== Enpp4, Bis(5'-adenosyl)-triphosphatase enpp4 in Mus musculus ==

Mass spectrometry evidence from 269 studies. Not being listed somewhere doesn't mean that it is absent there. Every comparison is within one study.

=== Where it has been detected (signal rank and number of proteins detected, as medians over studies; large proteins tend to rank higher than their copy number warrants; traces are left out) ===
mini-oocytes	no. 680 of 6000 (1 study)
mast cells	no. 910 of 6600 (1 study)
MIN6 cells	no. 870 of 5600 (2 studies, 200 to 1500)
liver endothelial cells	no. 900 of 4100 (1 study)
liver sinusoidal endothelial cells	no. 1500 of 6500 (1 study)
peritoneal mast cells	no. 1300 of 4700 (1 study)
glomerular endothelial cells	no. 1200 of 4000 (1 study)
kidney glomerulus	no. 1800 of 8800 (1 study)
podocytes	no. 1500 of 5500 (2 studies, 1100 to 1800)
cortical thymic epithelial cells	no. 1100 of 2900 (1 study)
pancreatic cancer cells	no. 1700 of 7100 (1 study)
splenic red pulp macrophages	no. 1600 of 6400 (1 study)
hepatoma cells	no. 2000 of 8600 (1 study)
jejunum	no. 1900 of 7600 (2 studies, 470 to 3300)
soleus muscle	no. 1600 of 4500 (6 studies, 1300 to 2700)
astrocytes	no. 2000 of 6800 (2 studies, 1800 to 2200)
subcutaneous adipose tissue	no. 2300 of 8700 (1 study)
cerebrospinal fluid	no. 1000 of 1800 (1 study)
hepatocytes	no. 2000 of 6600 (3 studies, 1200 to 2900)
glomerulus	no. 2100 of 7400 (2 studies, 1900 to 2400)
GT1-7 cells	no. 1500 of 3700 (1 study)
quadriceps muscle	no. 1700 of 4200 (2 studies, 1500 to 1900)
C2C12 cells	no. 2200 of 7200 (1 study)
blood basophils	no. 1600 of 3700 (1 study)
brain endothelial cells	no. 1700 of 4300 (5 studies, 950 to 2400)
gonadal adipose tissue	no. 2100 of 6400 (1 study)
visceral adipose tissue	no. 2500 of 8700 (1 study)
full-grown oocytes	no. 1800 of 4200 (1 study)
bone marrow	no. 2400 of 7600 (2 studies, 2300 to 2600)
gonadal white adipocytes	no. 2500 of 7600 (1 study)
gastrocnemius muscle	no. 1800 of 4100 (3 studies, 1600 to 2500)
liver-recruited macrophages	no. 1900 of 4600 (1 study)
pancreatic islets	no. 2400 of 7200 (4 studies, 1200 to 3800)
thymus	no. 2600 of 7900 (2 studies, 2400 to 2800)
reticulocytes	no. 1500 of 2700 (1 study)
tendon	no. 1800 of 3600 (1 study)
tibialis anterior muscle	no. 1600 of 2800 (1 study)
bEnd.3 cells	no. 2200 of 5300 (2 studies, 1900 to 2500)
brown adipose tissue	no. 2200 of 5300 (7 studies, 220 to 3000)
primary hepatocytes	no. 2100 of 4900 (2 studies, 1500 to 2800)
cardiomyocytes	no. 2400 of 5800 (2 studies, 1500 to 3200)
glomeruli	no. 3100 of 9700 (1 study)
spinal cord macrophages	no. 2900 of 8400 (1 study)
Neuro-2a cells	no. 2700 of 7200 (2 studies, 1900 to 3600)
round spermatids	no. 2500 of 6100 (2 studies, 2400 to 2600)
superior mesenteric artery	no. 1600 of 2400 (1 study)
cortex	no. 2700 of 6700 (1 study)
AML12 cells	no. 2500 of 5800 (2 studies, 2400 to 2600)
RAW264.7 cells	no. 2300 of 4900 (1 study)
muscle	no. 2000 of 3500 (1 study)
spleen	no. 2900 of 7500 (9 studies, middle half 2300 to 3400)
forebrain	no. 2900 of 7600 (1 study)
rectus femoris muscle	no. 1700 of 2700 (1 study)
cortical cultures	no. 2200 of 4200 (1 study)
retina	no. 2900 of 7300 (3 studies, 2600 to 5000)
lung	no. 2700 of 6000 (16 studies, middle half 1800 to 3000)
diaphragm	no. 2700 of 6100 (1 study)
microglia	no. 2600 of 5800 (7 studies, 2000 to 4000)
cortical cultures (Mus musculus with Human alphaherpesvirus 1)	no. 2200 of 4100 (1 study)
skeletal muscle	no. 2200 of 3800 (7 studies, 1400 to 4200)
heart	no. 2400 of 4800 (14 studies, middle half 2100 to 3200)
peritoneal macrophages	no. 2900 of 6800 (1 study)
adipose tissue	no. 2900 of 6500 (1 study)
subcutaneous white adipose tissue	no. 2800 of 6100 (3 studies, 1900 to 3400)
nucleus pulposus	no. 2400 of 4300 (1 study)
epididymal white adipose tissue	no. 2900 of 6200 (3 studies, 2400 to 3300)
right ventricle	no. 2600 of 4900 (3 studies, 2100 to 3300)
colon	no. 3400 of 8200 (4 studies, 2000 to 4800)
Y1 cells	no. 2200 of 3400 (1 study)
thoracic aorta	no. 3400 of 7900 (1 study)
colon epithelial cells	no. 3200 of 6800 (1 study)
mIMCD-3 cells	no. 2700 of 5100 (2 studies, 2500 to 3000)
aorta	no. 2500 of 4200 (2 studies, 2200 to 2800)
natural killer cells	no. 2600 of 4600 (2 studies, 2600 to 2700)
heart left ventricle	no. 2800 of 5000 (3 studies, 1900 to 3400)
hippocampus	no. 3300 of 7000 (8 studies, middle half 2700 to 4600)
large intestine	no. 3400 of 7300 (1 study)
dorsal root ganglion	no. 3600 of 7900 (3 studies, 3300 to 3700)
lung neutrophils	no. 2500 of 3800 (1 study)
pericytes	no. 2900 of 5000 (1 study)
sciatic nerve	no. 3400 of 6700 (4 studies, 2900 to 3600)
kidney	no. 3200 of 5800 (14 studies, middle half 2800 to 4300)
intestine	no. 3600 of 7600 (3 studies, 1800 to 3600)
testis	no. 3500 of 7200 (5 studies, 1900 to 6500)
liver	no. 3200 of 5900 (40 studies, middle half 2500 to 4000)
left ventricle	no. 2900 of 4900 (4 studies, 2100 to 3600)
lung tumor	no. 3100 of 5500 (1 study)
fibroblasts	no. 3800 of 7900 (1 study)
primary neurons	no. 4100 of 9200 (1 study)
activated splenocytes	no. 3200 of 5000 (1 study)
embryonic fibroblasts	no. 4000 of 7700 (7 studies, 640 to 5400)
left atrium	no. 3300 of 5300 (2 studies, 3100 to 3400)
peritoneal exudate cells	no. 3100 of 4700 (1 study)
spinal cord stem cell cultures	no. 4000 of 7700 (1 study)
CD8+ T cells	no. 3900 of 7100 (7 studies, 3000 to 4600)
colon epithelium (Mus musculus with Citrobacter rodentium)	no. 3700 of 6300 (1 study)
Ba/F3 cells	no. 3300 of 4900 (1 study)
small intestine	no. 3700 of 6000 (2 studies, 2500 to 4800)
stomach	no. 4100 of 7700 (3 studies, 2600 to 5800)
neuroblastoma tumor	no. 4300 of 8200 (2 studies, 4100 to 4600)
right atrium	no. 3500 of 5500 (2 studies, 3500 to 3600)
cardiac outflow tract	no. 3800 of 6200 (1 study)
striatum	no. 4300 of 7800 (3 studies, 2300 to 5900)
iKras PDAC cells	no. 3500 of 5100 (1 study)
thalamus	no. 4600 of 8800 (1 study)
lung fibroblasts	no. 4200 of 7100 (1 study)
brain	no. 4100 of 6800 (10 studies, middle half 2700 to 5000)
spermatogonia	no. 4200 of 7300 (1 study)
hypothalamus	no. 4200 of 6700 (4 studies, 3800 to 4600)
cytotoxic T cells	no. 4300 of 6700 (4 studies, 4100 to 4400)
T cells	no. 4400 of 6800 (2 studies, 3600 to 5100)
neural stem cells	no. 4300 of 6500 (2 studies, 2600 to 5900)
cultured microglia	no. 4400 of 7000 (1 study)
cerebral cortex	no. 4400 of 7000 (4 studies, 3500 to 5700)
femur	no. 4200 of 6200 (1 study)
hippocampal neurons	no. 4700 of 7300 (2 studies, 3800 to 5500)
intestinal epithelial cells	no. 4700 of 7300 (1 study)
pancreas	no. 5000 of 7900 (1 study)
NIH-3T3 cells	no. 4700 of 6800 (1 study)
CD4+ T cells	no. 4900 of 7400 (2 studies, 4700 to 5200)
Hepa 1-6 cells	no. 5400 of 7800 (1 study)

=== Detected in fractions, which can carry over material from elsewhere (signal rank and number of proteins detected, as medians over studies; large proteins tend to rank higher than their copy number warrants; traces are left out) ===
M1 myeloid leukemia cells, cell surface	no. 150 of 990 (1 study)
small intestinal epithelial cells, membranes	no. 1000 of 6400 (1 study)
brain, extracellular vesicles	no. 980 of 3700 (1 study)
bone marrow, membranes	no. 1600 of 8900 (1 study)
brain microvessels, microvascular fragments	no. 2300 of 9100 (1 study)

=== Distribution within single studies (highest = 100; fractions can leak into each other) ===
glomerular endothelial cells 100, podocytes 50, mesangial cells 20
lung 100, spleen 19
lung 100, subcutaneous white adipose tissue 97, liver 93, gonadal adipose tissue 84, down to brain 19
dorsal root ganglion 100, dorsal spinal cord 100, sciatic nerve 93, paw skin 30
fractions of 4T1 cells: motile vesicles 100, 2800 g pellet 35, small extracellular vesicles 13, blebbisomes 13, down to large extracellular vesicles 11

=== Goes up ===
quizartinib (24 h) vs untreated — mouse Ba/F3 cells expressing FLT3-ITD with the insertion in the juxtamembrane domain — 1.6× (n=4)
quizartinib (24 h) vs untreated — mouse Ba/F3 cells expressing FLT3-ITD with the insertion in the tyrosine kinase domain — 1.7× (n=4)
Compound 27 Elovl1 inhibitor (5 days) vs vehicle — cytoplasmic fraction of bone marrow cells from INR leukemic mice co-cultured with bone marrow endothelial cells — 2.6× (n=3)
Compound 27 Elovl1 inhibitor (7 days) vs vehicle — membrane fraction of bone marrow cells from INR leukemic mice co-cultured with bone marrow endothelial cells — 2.1× (n=3)
LPS (10 ng/ml, 24 h) vs untreated — bone marrow-derived macrophages differentiated in vitro with M-CSF from C57BL/6J mice — 2.3× (n=4)
4 weeks vs 1 week of age — brain of C57BL/6J mice — 1.5× (n=9)
pexidartinib (PLX3397) microglia depletion vs untreated control — cerebrospinal fluid of 3-month-old C57BL/6J mice — 3.6× (n=9)
ZNG1 mutant vs wild type, both with Beng50 — cultured mouse cells with mutant ZNG1 vs cultured mouse cells with wild-type ZNG1 — 3.2× (n=4)
LPS (24 h) vs untreated, in wild type cells — immortalized adult-derived mouse microglial (IMG) cells — 3× (n=3)
30% caloric restriction vs ad libitum feeding, both with vehicle — kidney of adult male C57Bl6 mice — quantified only in restriction + vehicle (n=5)
4 weeks vs 1 week of age — kidney of C57BL/6J mice — 1.7× (n=10)
hepatocyte-specific Atg7 knockout vs control — cytoplasmic fraction of livers from 3-month-old C57BL/6 mice — 2×
32 °C vs 37 °C, both in 350 mOsm/l medium — quiescent primary lung fibroblasts from mice, grown to confluence in culture — 1.5× (n=2)
Neisseria OMVs (50 µg/mL, 24 h) vs PBS — mouse macrophages in culture — 12× (n=3)
LPS (100 ng/ml, 24 h) vs untrained — macrophages differentiated in culture from mouse Hoxb8 progenitors with M-CSF — 7.3× (n=4)
poly(I:C) (10 µg/ml, 24 h) vs untrained — macrophages differentiated in culture from mouse Hoxb8 progenitors with M-CSF — 9.1× (n=4)
IL-4 vs untreated — cultured primary mouse mast cells — 1.6× (n=4)
IgE and IL-4 vs untreated — cultured primary mouse mast cells — 1.8× (n=4)
Ndufs4 knockout vs non-targeting control — allograft tumors of mouse melanoma cells grown in C57BL/6 mice — 1.5× (n=4)
4F mini-oocytes (day 21) vs in vivo fully grown oocytes — oocyte-like cells (mini-oocytes) induced in culture from mouse embryonic stem cells vs fully grown oocytes collected from ovaries of mice — 4.7× (n=3)
8F mini-oocytes (day 21) vs in vivo fully grown oocytes — oocyte-like cells (mini-oocytes) induced in culture from mouse embryonic stem cells vs fully grown oocytes collected from ovaries of mice — 4.5× (n=3)
beta-cell Vps41 knockout vs floxed control — pancreatic islets of female mice — 2× (n=3)
LPS vs untreated, in ROSA control knockout cells — RAW264.7-Dox-Cas9 mouse macrophage cells with Cas9 induced by doxycycline — 2.9× (n=3)
zygotene vs leptotene spermatocytes — sorted male germ cells from mouse testis — 2.9× (n=3)
early diplotene vs late pachytene spermatocytes — sorted male germ cells from mouse testis — 1.6× (n=3)
4 weeks vs 1 week of age — spleen of C57BL/6J mice — 1.6× (n=10)
hypoxia vs normoxia, wild type — murine T cells — 2.7× (n=4)

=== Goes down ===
CD3/CD28 stimulation for 48 h vs not stimulated, Foxk1 knockout — CD8+ T cells from wild-type mice — 1.7× (n=4)
medium from Atg7 knockout adipocytes vs medium from wild type adipocytes, both on high-fat diet — medium conditioned for 24 h by gonadal white adipose tissue adipocytes from high-fat-diet-fed mice — 2.6× (n=4)
Kdm5b knockout pool vs wild type — immortalized adult-derived mouse microglial (IMG) cells — 2.9× (n=3)
Kdm5b knockout pool vs wild type, both with LPS for 24 h — immortalized adult-derived mouse microglial (IMG) cells — 3.5× (n=3)
CCl4 vs olive oil control — liver of male C57BL/6 mice — 1.4× (n=3)
LPS-induced acute lung injury vs saline control — lung tissue of adult male ICR mice — 1.7× (n=3)
low arginine vs normal arginine medium, both with GCN2iB — mouse MBEC4 brain microvascular endothelial cells — 1.7× (n=3)
APP NL-G-F knock-in vs wild type, 12 months old — CD11b-positive microglia isolated from cerebrum of mice — 2.4× (n=3)
24 h 2D culture of primary hepatocytes vs whole liver — primary hepatocytes isolated from liver of adult male C57BL/6NTac mice and 2D-cultured vs liver of adult male C57BL/6NTac mice — 3.1× (n=8)
Psmb7 knockout vs ROSA control knockout, both stimulated with LPS — RAW264.7-Dox-Cas9 mouse macrophage cells with Cas9 induced by doxycycline — 1.6× (n=3)
smooth muscle-specific LRP1 knockout vs wild type — superior mesenteric artery of 14-week-old mice — 2× (n=4)
human aromatase overexpression (AROM+) vs wild type — testis of 11-month-old male mice — 1.6× (n=3)
high-fat diet in low responders vs control diet — visceral white adipose tissue of adult male C57BL/6 mice — 1.8× (n=6)

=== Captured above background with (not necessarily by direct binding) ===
LysoTag lysosome IP vs mock IP — anti-HA pull-downs from homozygous VPS35 D620N knock-in mouse embryonic fibroblasts — 4.6× (n=6)
LysoTag (L+) lysosome IP vs control (L-) IP — lysosome immunoprecipitates from liver of adult mice — 34× (n=3)
TMEM192-3xHA anti-HA LysoIP vs untagged background, cells without human APOE — anti-HA lysosome immunoprecipitates from mouse Neuro-2a neuroblastoma cells — 37× (n=3)
TMEM192-3xHA anti-HA LysoIP vs untagged background, cells expressing human APOE3 — anti-HA lysosome immunoprecipitates from mouse Neuro-2a neuroblastoma cells — 36× (n=3)
TMEM192-3xHA anti-HA LysoIP vs untagged background, cells expressing human APOE4 — anti-HA lysosome immunoprecipitates from mouse Neuro-2a neuroblastoma cells — 53× (n=3)

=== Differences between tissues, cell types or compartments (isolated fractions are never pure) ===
MoVes vs small EVs — extracellular vesicles from mouse 4T1 breast cancer cells — 8.7× higher (n=3)
MoVes vs large EVs — extracellular vesicles from mouse 4T1 breast cancer cells — 7.7× higher (n=3)
isolated brain endothelial cells vs full brain tissue — Mus musculus — 11× higher (n=4)
Lgr5-high cells vs Lgr5-low cells — Mus musculus — 2× lower (n=12)
lung vs liver, ZT7 — Mus musculus nuclear extract — 4.8× higher (n=3)
mesangial cells vs endothelial cells — Mus musculus — 4.4× lower (n=5)
sorted mast cells vs total peritoneal exudate cells — Mus musculus — 9.8× higher (n=6)
epithelial cell-enriched fraction vs whole jejunum tissue — Mus musculus — 2.6× higher (n=9)
exosomes vs parental cell lysate — Mus musculus T-cell blasts — quantified only in CD8 exosomes (n=3)
tendon vs central muscle — soleus muscle of mice, dissected into parts — 6.8× higher (n=4)